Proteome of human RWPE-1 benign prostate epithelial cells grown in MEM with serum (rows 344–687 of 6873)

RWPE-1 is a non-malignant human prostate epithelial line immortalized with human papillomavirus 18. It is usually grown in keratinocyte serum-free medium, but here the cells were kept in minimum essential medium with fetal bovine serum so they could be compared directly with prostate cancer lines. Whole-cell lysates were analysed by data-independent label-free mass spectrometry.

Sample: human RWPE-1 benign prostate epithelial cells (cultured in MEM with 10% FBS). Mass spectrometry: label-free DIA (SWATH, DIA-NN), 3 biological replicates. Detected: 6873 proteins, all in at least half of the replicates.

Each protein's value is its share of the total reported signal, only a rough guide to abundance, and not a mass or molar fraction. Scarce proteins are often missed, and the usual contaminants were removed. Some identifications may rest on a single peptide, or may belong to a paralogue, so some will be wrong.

Rank	Gene name	Description	Share (%)	Found in
344	MACROH2A1	Core histone macro-H2A.1	0.055	3/3
345	RPS21	Small ribosomal subunit protein eS21	0.055	3/3
346	ARPC4	Actin-related protein 2/3 complex subunit 4	0.055	3/3
347	CBLN4	Cerebellin-4	0.054	2/3
348	ANXA11	Annexin A11	0.054	3/3
349	PSMB6	Proteasome subunit beta type-6	0.054	3/3
350	ELOB	Elongin-B	0.054	3/3
351	RPL39/RPL39P5	Large ribosomal subunit protein eL39	0.054	3/3
352	KARS1	Lysine--tRNA ligase	0.053	3/3
353	SCP2	Sterol carrier protein 2	0.053	3/3
354	MATR3	Matrin-3	0.053	3/3
355	TUBB6	Tubulin beta-6 chain	0.053	3/3
356	FABP5	Fatty acid-binding protein 5	0.053	3/3
357	LMNB1	Lamin-B1	0.053	3/3
358	GNB4	Guanine nucleotide-binding protein subunit beta-4	0.052	3/3
359	DDOST	Dolichyl-diphosphooligosaccharide--protein glycosyltransferase 48 kDa subunit	0.052	3/3
360	BTF3	Transcription factor BTF3	0.052	3/3
361	PSME2	Proteasome activator complex subunit 2	0.052	3/3
362	KATNAL2	Katanin p60 ATPase-containing subunit A-like 2	0.052	2/3
363	RPLP1	Large ribosomal subunit protein P1	0.052	3/3
364	RPN1	Dolichyl-diphosphooligosaccharide--protein glycosyltransferase subunit 1	0.052	3/3
365	GART	Trifunctional purine biosynthetic protein adenosine-3	0.052	3/3
366	ACLY	ATP-citrate synthase	0.052	3/3
367	PAFAH1B2	Platelet-activating factor acetylhydrolase IB subunit alpha2	0.051	3/3
368	DHX9	ATP-dependent RNA helicase A	0.051	3/3
369	TRIM29	Tripartite motif-containing protein 29	0.051	3/3
370	LAMP2	Lysosome-associated membrane glycoprotein 2	0.051	3/3
371	PSAP	Prosaposin	0.051	3/3
372	ILF3	Interleukin enhancer-binding factor 3	0.051	3/3
373	POLD1	DNA polymerase delta catalytic subunit	0.051	3/3
374	RARS1	Arginine--tRNA ligase, cytoplasmic	0.05	3/3
375	FASN	Fatty acid synthase	0.05	3/3
376	PSMA2	Proteasome subunit alpha type-2	0.05	3/3
377	GLO1	Lactoylglutathione lyase	0.05	3/3
378	RPL30	Large ribosomal subunit protein eL30	0.05	3/3
379	UBE2V1	Ubiquitin-conjugating enzyme E2 variant 1	0.05	3/3
380	SNU13	NHP2-like protein 1	0.05	3/3
381	SF3B2	Splicing factor 3B subunit 2	0.05	3/3
382	UQCRC1	Cytochrome b-c1 complex subunit 1, mitochondrial	0.049	3/3
383	PSME3	Proteasome activator complex subunit 3	0.049	3/3
384	RSL1D1	Ribosomal L1 domain-containing protein 1	0.049	3/3
385	IARS1	Isoleucine--tRNA ligase, cytoplasmic	0.049	3/3
386	ATP5PB	ATP synthase peripheral stalk subunit b, mitochondrial	0.049	3/3
387	RAD23B	UV excision repair protein RAD23 homolog B	0.049	3/3
388	MYO1B	Unconventional myosin-Ib	0.049	3/3
389	UQCRB	Cytochrome b-c1 complex subunit 7	0.049	3/3
390	HLA-A	HLA class I histocompatibility antigen, A alpha chain	0.049	3/3
391	FEN1	Flap endonuclease 1	0.048	3/3
392	ECHS1	Enoyl-CoA hydratase, mitochondrial	0.048	3/3
393	UBE2I	SUMO-conjugating enzyme UBC9	0.048	3/3
394	ACTR2	Actin-related protein 2	0.048	3/3
395	SNRPD2	Small nuclear ribonucleoprotein Sm D2	0.048	3/3
396	SLC25A11	Mitochondrial 2-oxoglutarate/malate carrier protein	0.048	3/3
397	CAPN1	Calpain-1 catalytic subunit	0.048	3/3
398	OLA1	Obg-like ATPase 1	0.048	3/3
399	LRRC59	Leucine-rich repeat-containing protein 59	0.048	3/3
400	VPS35	Vacuolar protein sorting-associated protein 35	0.047	3/3
401	TARS1	Threonine--tRNA ligase 1, cytoplasmic	0.047	3/3
402	KRT7	Keratin, type II cytoskeletal 7	0.047	3/3
403	YBX1	Y-box-binding protein 1	0.047	3/3
404	ALDH1A3	Retinaldehyde dehydrogenase 3	0.047	3/3
405	SRSF7	Serine/arginine-rich splicing factor 7	0.047	3/3
406	SDHB	Succinate dehydrogenase [ubiquinone] iron-sulfur subunit, mitochondrial	0.047	3/3
407	SRI	Sorcin	0.047	3/3
408	MYL9	Myosin regulatory light polypeptide 9	0.047	3/3
409	GHITM	Growth hormone-inducible transmembrane protein	0.046	3/3
410	UBE2V2	Ubiquitin-conjugating enzyme E2 variant 2	0.046	3/3
411	GOLPH3	Golgi phosphoprotein 3	0.046	3/3
412	HNRNPL	Heterogeneous nuclear ribonucleoprotein L	0.046	3/3
413	CAPNS1	Calpain small subunit 1	0.046	3/3
414	ATIC	Bifunctional purine biosynthesis protein ATIC	0.046	3/3
415	STMN1	Stathmin	0.046	3/3
416	UQCR10	Cytochrome b-c1 complex subunit 9	0.046	3/3
417	RPL32	Large ribosomal subunit protein eL32	0.046	3/3
418	TJP2	Tight junction protein 2	0.046	3/3
419	ARHGDIA	Rho GDP-dissociation inhibitor 1	0.046	3/3
420	PSMB7	Proteasome subunit beta type-7	0.046	3/3
421	PRKCSH	Glucosidase 2 subunit beta	0.045	3/3
422	C1QBP	Complement component 1 Q subcomponent-binding protein, mitochondrial	0.045	3/3
423	WDR1	WD repeat-containing protein 1	0.045	3/3
424	EIF3L	Eukaryotic translation initiation factor 3 subunit L	0.045	3/3
425	MTCH2	Mitochondrial carrier homolog 2	0.045	3/3
426	NUDT5	ADP-sugar pyrophosphatase	0.045	3/3
427	BLVRB	Flavin reductase (NADPH)	0.045	3/3
428	RPL29	Large ribosomal subunit protein eL29	0.044	3/3
429	LMAN2	Vesicular integral-membrane protein VIP36	0.044	3/3
430	COX6C	Cytochrome c oxidase subunit 6C	0.044	3/3
431	EIF4A3	Eukaryotic initiation factor 4A-III	0.044	3/3
432	PPP2R1A	Serine/threonine-protein phosphatase 2A 65 kDa regulatory subunit A alpha isoform	0.044	3/3
433	SURF4	Surfeit locus protein 4	0.044	3/3
434	EIF4B	Eukaryotic translation initiation factor 4B	0.044	3/3
435	CMPK1	UMP-CMP kinase	0.044	3/3
436	RAB1B	Ras-related protein Rab-1B	0.044	3/3
437	RCC2	Protein RCC2	0.044	3/3
438	SNRPB2	U2 small nuclear ribonucleoprotein B''	0.044	3/3
439	U2AF2	Splicing factor U2AF 65 kDa subunit	0.043	3/3
440	SLC27A4	Long-chain fatty acid transport protein 4	0.043	3/3
441	KASH5	Protein KASH5	0.043	3/3
442	ATP5F1D	ATP synthase F(1) complex subunit delta, mitochondrial	0.043	3/3
443	TRIM28	Transcription intermediary factor 1-beta	0.043	3/3
444	NACA	Nascent polypeptide-associated complex subunit alpha, muscle-specific form	0.043	3/3
445	SSR1	Translocon-associated protein subunit alpha	0.043	3/3
446	BSG	Basigin	0.042	3/3
447	LRPPRC	Leucine-rich PPR motif-containing protein, mitochondrial	0.042	3/3
448	ATP1B3	Sodium/potassium-transporting ATPase subunit beta-3	0.042	3/3
449	ATP5PD	ATP synthase peripheral stalk subunit d, mitochondrial	0.042	3/3
450	ATP5MJ	ATP synthase F(0) complex subunit j, mitochondrial	0.042	3/3
451	XPO1	Exportin-1	0.042	3/3
452	CAPG	Macrophage-capping protein	0.042	3/3
453	CDK1	Cyclin-dependent kinase 1	0.042	3/3
454	OTUB1	Ubiquitin thioesterase OTUB1	0.042	3/3
455	RPS27	Small ribosomal subunit protein eS27	0.041	3/3
456	DHCR24	Delta(24)-sterol reductase	0.041	3/3
457	PRKDC	DNA-dependent protein kinase catalytic subunit	0.041	3/3
458	FAM162A	Protein FAM162A	0.041	3/3
459	RPS5	Small ribosomal subunit protein uS7	0.041	3/3
460	ECH1	Delta(3,5)-Delta(2,4)-dienoyl-CoA isomerase, mitochondrial	0.041	3/3
461	APMAP	Adipocyte plasma membrane-associated protein	0.041	3/3
462	FKBP4	Peptidyl-prolyl cis-trans isomerase FKBP4	0.041	3/3
463	KHSRP	Far upstream element-binding protein 2	0.041	3/3
464	UBE2D3	Ubiquitin-conjugating enzyme E2 D3	0.04	3/3
465	MAT2A	S-adenosylmethionine synthase isoform type-2	0.04	3/3
466	PAFAH1B1	Platelet-activating factor acetylhydrolase IB subunit beta	0.04	3/3
467	AARS1	Alanine--tRNA ligase, cytoplasmic	0.04	3/3
468	MT-ATP6	ATP synthase F(0) complex subunit a	0.04	3/3
469	RUVBL2	RuvB-like 2	0.04	3/3
470	ATP5IF1	ATPase inhibitor, mitochondrial	0.04	3/3
471	SARS1	Serine--tRNA ligase, cytoplasmic	0.04	3/3
472	AIMP1	Aminoacyl tRNA synthase complex-interacting multifunctional protein 1	0.04	3/3
473	DHX15	ATP-dependent RNA helicase DHX15	0.04	3/3
474	PDIA6	Protein disulfide-isomerase A6	0.039	3/3
475	SDHA	Succinate dehydrogenase [ubiquinone] flavoprotein subunit, mitochondrial	0.039	3/3
476	IMPDH2	Inosine-5'-monophosphate dehydrogenase 2	0.039	3/3
477	ACTN1	Alpha-actinin-1	0.039	3/3
478	SERBP1	SERPINE1 mRNA-binding protein 1	0.039	3/3
479	H1-3	Histone H1.3	0.039	3/3
480	API5	Apoptosis inhibitor 5	0.039	3/3
481	RAB6A	Ras-related protein Rab-6A	0.039	3/3
482	RPL36	Large ribosomal subunit protein eL36	0.039	3/3
483	KPNB1	Importin subunit beta-1	0.039	3/3
484	FH	Fumarate hydratase, mitochondrial	0.039	3/3
485	ETF1	Eukaryotic peptide chain release factor subunit 1	0.038	3/3
486	MAOA	Amine oxidase [flavin-containing] A	0.038	3/3
487	HNRNPA3	Heterogeneous nuclear ribonucleoprotein A3	0.038	3/3
488	FDPS	Farnesyl pyrophosphate synthase	0.038	3/3
489	PSMD14	26S proteasome non-ATPase regulatory subunit 14	0.038	3/3
490	ERP44	Endoplasmic reticulum resident protein 44	0.038	3/3
491	TPT1	Translationally-controlled tumor protein	0.038	3/3
492	ALYREF	THO complex subunit 4	0.038	3/3
493	GSN	Gelsolin	0.038	3/3
494	ACSL3	Fatty acid CoA ligase Acsl3	0.038	3/3
495	RPS15	Small ribosomal subunit protein uS19	0.038	3/3
496	DLD	Dihydrolipoyl dehydrogenase, mitochondrial	0.038	3/3
497	HSPH1	Heat shock protein 105 kDa	0.038	3/3
498	PFDN2	Prefoldin subunit 2	0.038	3/3
499	EIF4H	Eukaryotic translation initiation factor 4H	0.038	3/3
500	LGALS1	Galectin-1	0.038	3/3
501	ADH5	Alcohol dehydrogenase class-3	0.038	3/3
502	S100A6	Protein S100-A6	0.037	3/3
503	FARSA	Phenylalanine--tRNA ligase alpha subunit	0.037	3/3
504	PSMB3	Proteasome subunit beta type-3	0.037	3/3
505	ELAVL1	ELAV-like protein 1	0.037	3/3
506	CISD1	CDGSH iron-sulfur domain-containing protein 1	0.037	3/3
507	PRPF19	Pre-mRNA-processing factor 19	0.037	3/3
508	DLAT	Dihydrolipoyllysine-residue acetyltransferase component of pyruvate dehydrogenase complex, mitochondrial	0.037	3/3
509	ZNF207	BUB3-interacting and GLEBS motif-containing protein ZNF207	0.037	3/3
510	ALDH9A1	4-trimethylaminobutyraldehyde dehydrogenase	0.037	3/3
511	PSMC1	26S proteasome regulatory subunit 4	0.037	3/3
512	CRYAB	Alpha-crystallin B chain	0.037	3/3
513	CYB5R1	NADH-cytochrome b5 reductase 1	0.036	3/3
514	ACSL1	Long-chain-fatty-acid--CoA ligase 1	0.036	3/3
515	STT3A	Dolichyl-diphosphooligosaccharide--protein glycosyltransferase subunit STT3A	0.036	3/3
516	CAND1	Cullin-associated NEDD8-dissociated protein 1	0.036	3/3
517	GDPGP1	GDP-D-glucose phosphorylase 1	0.036	3/3
518	IDH3A	Isocitrate dehydrogenase [NAD] subunit alpha, mitochondrial	0.036	3/3
519	TMED10	Transmembrane emp24 domain-containing protein 10	0.036	3/3
520	VPS29	Vacuolar protein sorting-associated protein 29	0.036	3/3
521	TPD52L2	Tumor protein D54	0.036	3/3
522	MYL12B/MYL12A	Myosin regulatory light chain 12B	0.036	3/3
523	SFXN1	Sideroflexin-1	0.036	3/3
524	COTL1	Coactosin-like protein	0.036	3/3
525	FKBP1A	Peptidyl-prolyl cis-trans isomerase FKBP1A	0.036	3/3
526	ANXA4	Annexin A4	0.036	3/3
527	SRM	Spermidine synthase	0.036	3/3
528	PGM2	Phosphopentomutase	0.036	3/3
529	BUB3	Mitotic checkpoint protein BUB3	0.036	3/3
530	PSMC5	26S proteasome regulatory subunit 8	0.035	3/3
531	CAPZB	F-actin-capping protein subunit beta	0.035	3/3
532	COPA	Coatomer subunit alpha	0.035	3/3
533	PSMB2	Proteasome subunit beta type-2	0.035	3/3
534	DCTN2	Dynactin subunit 2	0.035	3/3
535	RPS23	Small ribosomal subunit protein uS12	0.035	3/3
536	DEK	Protein DEK	0.035	3/3
537	LASP1	LIM and SH3 domain protein 1	0.035	3/3
538	PSAT1	Phosphoserine aminotransferase	0.035	3/3
539	CTNND1	Catenin delta-1	0.034	3/3
540	GNPDA1	Glucosamine-6-phosphate deaminase 1	0.034	3/3
541	USP14	Ubiquitin carboxyl-terminal hydrolase 14	0.034	3/3
542	SYNE1	Nesprin-1	0.034	3/3
543	IDH2	Isocitrate dehydrogenase [NADP], mitochondrial	0.034	3/3
544	TFG	Protein TFG	0.034	3/3
545	DDX17	Probable ATP-dependent RNA helicase DDX17	0.034	3/3
546	ARPC3	Actin-related protein 2/3 complex subunit 3	0.034	3/3
547	ARF4	ADP-ribosylation factor 4	0.034	3/3
548	HARS1	Histidine--tRNA ligase, cytoplasmic	0.034	3/3
549	MAP2	Microtubule-associated protein 2	0.034	3/3
550	HAS1	Hyaluronan synthase 1	0.033	2/3
551	PAFAH1B3	Platelet-activating factor acetylhydrolase IB subunit alpha1	0.033	3/3
552	CTNNA1	Catenin alpha-1	0.033	3/3
553	MAT2B	Methionine adenosyltransferase 2 subunit beta	0.033	3/3
554	SRP14	Signal recognition particle 14 kDa protein	0.033	3/3
555	PSMD8	26S proteasome non-ATPase regulatory subunit 8	0.033	3/3
556	MPDU1	Mannose-P-dolichol utilization defect 1 protein	0.033	3/3
557	U2AF1	Splicing factor U2AF 35 kDa subunit	0.033	3/3
558	DDX6	Probable ATP-dependent RNA helicase DDX6	0.033	3/3
559	NUDT21	Cleavage and polyadenylation specificity factor subunit 5	0.033	3/3
560	SARNP	SAP domain-containing ribonucleoprotein	0.033	3/3
561	ACAT1	Acetyl-CoA acetyltransferase, mitochondrial	0.033	3/3
562	PNP	Purine nucleoside phosphorylase	0.033	3/3
563	PTPN1	Tyrosine-protein phosphatase non-receptor type 1	0.033	3/3
564	ERP29	Endoplasmic reticulum resident protein 29	0.032	3/3
565	PSMC2	26S proteasome regulatory subunit 7	0.032	3/3
566	NAP1L4	Nucleosome assembly protein 1-like 4	0.032	3/3
567	COPB1	Coatomer subunit beta	0.032	3/3
568	SLC25A24	Mitochondrial adenyl nucleotide antiporter SLC25A24	0.032	3/3
569	KHDRBS1	KH domain-containing, RNA-binding, signal transduction-associated protein 1	0.032	3/3
570	BLMH	Bleomycin hydrolase	0.032	3/3
571	RPS24	Small ribosomal subunit protein eS24	0.032	3/3
572	SF3B3	Splicing factor 3B subunit 3	0.032	3/3
573	ACADM	Medium-chain specific acyl-CoA dehydrogenase, mitochondrial	0.032	3/3
574	PPP2CB	Serine/threonine-protein phosphatase 2A catalytic subunit beta isoform	0.032	3/3
575	ARPC2	Actin-related protein 2/3 complex subunit 2	0.032	3/3
576	RALY	RNA-binding protein Raly	0.032	3/3
577	VPS26A	Vacuolar protein sorting-associated protein 26A	0.032	3/3
578	SNRNP70	U1 small nuclear ribonucleoprotein 70 kDa	0.032	3/3
579	RBM39	RNA-binding protein 39	0.032	3/3
580	SOD2	Superoxide dismutase [Mn], mitochondrial	0.032	3/3
581	GSS	Glutathione synthetase	0.032	3/3
582	YWHAQ	14-3-3 protein theta	0.032	3/3
583	ASNS	Asparagine synthetase [glutamine-hydrolyzing]	0.032	3/3
584	SLC25A4	ADP/ATP translocase 1	0.032	3/3
585	GARS1	Glycine--tRNA ligase	0.032	3/3
586	TPM3	Tropomyosin alpha-3 chain	0.032	3/3
587	TOP1	DNA topoisomerase 1	0.031	3/3
588	PDCD11	Protein RRP5 homolog	0.031	3/3
589	EIF3G	Eukaryotic translation initiation factor 3 subunit G	0.031	3/3
590	PTMS	Parathymosin	0.031	3/3
591	SEPTIN2	Septin-2	0.031	3/3
592	COPB2	Coatomer subunit beta'	0.031	3/3
593	HM13	Signal peptide peptidase	0.031	3/3
594	ALDH3A2	Aldehyde dehydrogenase family 3 member A2	0.031	3/3
595	ATP2A2	Sarcoplasmic/endoplasmic reticulum calcium ATPase 2	0.031	3/3
596	MSN	Moesin	0.031	3/3
597	FKBP3	Peptidyl-prolyl cis-trans isomerase FKBP3	0.031	3/3
598	FLNA	Filamin-A	0.031	3/3
599	ACP1	Low molecular weight phosphotyrosine protein phosphatase	0.031	3/3
600	RAB2A	Ras-related protein Rab-2A	0.031	3/3
601	HNRNPR	Heterogeneous nuclear ribonucleoprotein R	0.031	3/3
602	AIMP2	Aminoacyl tRNA synthase complex-interacting multifunctional protein 2	0.031	3/3
603	TXNRD1	Thioredoxin reductase 1, cytoplasmic	0.031	3/3
604	EIF2S2	Eukaryotic translation initiation factor 2 subunit 2	0.031	3/3
605	S100A14	Protein S100-A14	0.031	3/3
606	ESD	S-formylglutathione hydrolase	0.031	3/3
607	ZMPSTE24	CAAX prenyl protease 1 homolog	0.031	3/3
608	TOMM40	Mitochondrial import receptor subunit TOM40 homolog	0.031	3/3
609	IMMT	MICOS complex subunit MIC60	0.031	3/3
610	RPL36AL	Ribosomal protein eL42-like	0.031	3/3
611	SERPINH1	Serpin H1	0.031	3/3
612	CTBP2	C-terminal-binding protein 2	0.03	3/3
613	PSMC4	26S proteasome regulatory subunit 6B	0.03	3/3
614	EHD2	EH domain-containing protein 2	0.03	3/3
615	SPCS2	Signal peptidase complex subunit 2	0.03	3/3
616	EIF3F	Eukaryotic translation initiation factor 3 subunit F	0.03	3/3
617	ATP5ME	ATP synthase F(0) complex subunit e, mitochondrial	0.03	3/3
618	NAXE	NAD(P)H-hydrate epimerase	0.03	3/3
619	EHD1	EH domain-containing protein 1	0.03	3/3
620	BPNT1	3'(2'),5'-bisphosphate nucleotidase 1	0.03	3/3
621	RPL38	Large ribosomal subunit protein eL38	0.03	3/3
622	ACTR1A	Alpha-centractin	0.03	3/3
623	ST13	Hsc70-interacting protein	0.03	3/3
624	CLTB	Clathrin light chain B	0.03	3/3
625	RNH1	Ribonuclease inhibitor	0.03	3/3
626	EIF3A	Eukaryotic translation initiation factor 3 subunit A	0.03	3/3
627	SLC25A12	Electrogenic aspartate/glutamate antiporter SLC25A12, mitochondrial	0.03	3/3
628	YARS1	Tyrosine--tRNA ligase, cytoplasmic	0.029	3/3
629	SKP1	S-phase kinase-associated protein 1	0.029	3/3
630	PDCD4	Programmed cell death protein 4	0.029	3/3
631	ATP5MF	ATP synthase F(0) complex subunit f, mitochondrial	0.029	3/3
632	RBMX	RNA-binding motif protein, X chromosome	0.029	3/3
633	SEC11A	Signal peptidase complex catalytic subunit SEC11A	0.029	3/3
634	NADK2	NAD kinase 2, mitochondrial	0.029	3/3
635	BAZ1A	Bromodomain adjacent to zinc finger domain protein 1A	0.029	3/3
636	ANXA8L1	Annexin A8-like protein 1	0.029	3/3
637	PRDX4	Peroxiredoxin-4	0.029	3/3
638	PRMT1	Protein arginine N-methyltransferase 1	0.029	3/3
639	PSMD13	26S proteasome non-ATPase regulatory subunit 13	0.029	3/3
640	DECR1	2,4-dienoyl-CoA reductase [(3E)-enoyl-CoA-producing], mitochondrial	0.029	3/3
641	OGDH	2-oxoglutarate dehydrogenase complex component E1	0.029	3/3
642	AGR2	Anterior gradient protein 2 homolog	0.029	2/3
643	GMPS	GMP synthase [glutamine-hydrolyzing]	0.029	3/3
644	RCN1	Reticulocalbin-1	0.029	3/3
645	PGRMC1	Membrane-associated progesterone receptor component 1	0.029	3/3
646	SRRT	Serrate RNA effector molecule homolog	0.029	3/3
647	NOP56	Nucleolar protein 56	0.029	3/3
648	EIF4G1	Eukaryotic translation initiation factor 4 gamma 1	0.029	3/3
649	HNRNPDL	Heterogeneous nuclear ribonucleoprotein D-like	0.029	3/3
650	PGRMC2	Membrane-associated progesterone receptor component 2	0.029	3/3
651	CPNE1	Copine-1	0.029	3/3
652	TNPO1	Transportin-1	0.028	3/3
653	UQCRC2	Cytochrome b-c1 complex subunit 2, mitochondrial	0.028	3/3
654	MVP	Major vault protein	0.028	3/3
655	KRT18	Keratin, type I cytoskeletal 18	0.028	3/3
656	MCM3	DNA replication licensing factor MCM3	0.028	3/3
657	VCL	Vinculin	0.028	3/3
658	NUP85	Nuclear pore complex protein Nup85	0.028	3/3
659	PCMT1	Protein-L-isoaspartate(D-aspartate) O-methyltransferase	0.028	3/3
660	ATL3	Atlastin-3	0.028	3/3
661	ANXA7	Annexin A7	0.028	3/3
662	SF3B1	Splicing factor 3B subunit 1	0.028	3/3
663	COX5A	Cytochrome c oxidase subunit 5A, mitochondrial	0.028	3/3
664	PDHB	Pyruvate dehydrogenase E1 component subunit beta, mitochondrial	0.028	3/3
665	HNRNPH1	Heterogeneous nuclear ribonucleoprotein H	0.028	3/3
666	SPTAN1	Spectrin alpha chain, non-erythrocytic 1	0.028	3/3
667	PPP1R13L	RelA-associated inhibitor	0.028	3/3
668	GNB1	Guanine nucleotide-binding protein G(I)/G(S)/G(T) subunit beta-1	0.028	3/3
669	F11R	Junctional adhesion molecule A	0.028	3/3
670	TMED9	Transmembrane emp24 domain-containing protein 9	0.028	3/3
671	CNDP2	Cytosolic non-specific dipeptidase	0.028	3/3
672	PSMB5	Proteasome subunit beta type-5	0.028	3/3
673	BOLA2	BolA-like protein 2	0.028	3/3
674	PABPC4	Polyadenylate-binding protein 4	0.028	3/3
675	RPRD1B	Regulation of nuclear pre-mRNA domain-containing protein 1B	0.028	3/3
676	UFM1	Ubiquitin-fold modifier 1	0.027	3/3
677	SSBP1	Single-stranded DNA-binding protein, mitochondrial	0.027	3/3
678	FAHD1	Oxaloacetate tautomerase FAHD1, mitochondrial	0.027	3/3
679	ALDH18A1	Delta-1-pyrroline-5-carboxylate synthase	0.027	3/3
680	PSMC3	26S proteasome regulatory subunit 6A	0.027	3/3
681	NANS	N-acetylneuraminate-9-phosphate synthase	0.027	3/3
682	LARS1	Leucine--tRNA ligase, cytoplasmic	0.027	3/3
683	FKBP2	Peptidyl-prolyl cis-trans isomerase FKBP2	0.027	3/3
684	STOML2	Stomatin-like protein 2, mitochondrial	0.027	3/3
685	PRMT5	Protein arginine N-methyltransferase 5	0.027	3/3
686	RALA	Ras-related protein Ral-A	0.027	3/3
687	CACYBP	Calcyclin-binding protein	0.027	3/3